Title: Canis lupus SNRNP200 – Small nuclear ribonucleoprotein U5 subunit 200

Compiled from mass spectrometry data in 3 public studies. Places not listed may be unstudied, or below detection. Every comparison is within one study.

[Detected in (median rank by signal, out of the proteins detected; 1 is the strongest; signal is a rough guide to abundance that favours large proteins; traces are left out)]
- mammary tumor  no. 360 of 2000 (1 study)
- MDCK cells (Canis lupus familiaris with Influenza A virus)  no. 340 of 1300 (1 study)
- SI-6 cells (Canis lupus familiaris with Influenza A virus)  no. 380 of 1300 (1 study)
- endothelial colony-forming cells  no. 2000 of 7200 (1 study)